KLKB1, Kallikrein B1 in Oryctolagus cuniculus

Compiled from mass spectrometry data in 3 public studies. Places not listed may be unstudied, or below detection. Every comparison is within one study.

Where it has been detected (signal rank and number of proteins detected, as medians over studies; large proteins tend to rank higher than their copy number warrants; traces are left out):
  heart left ventricle; rank 1300 of 4300 (1 study)
  liver; rank 790 of 1100 (1 study)

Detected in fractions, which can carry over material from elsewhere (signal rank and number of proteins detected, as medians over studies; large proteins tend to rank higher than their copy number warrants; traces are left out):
  blood serum, depleted of abundant proteins; rank 69 of 310 (1 study)
  blood serum, depleted of abundant proteins (Oryctolagus cuniculus with Schistosoma japonicum); rank 71 of 280 (1 study)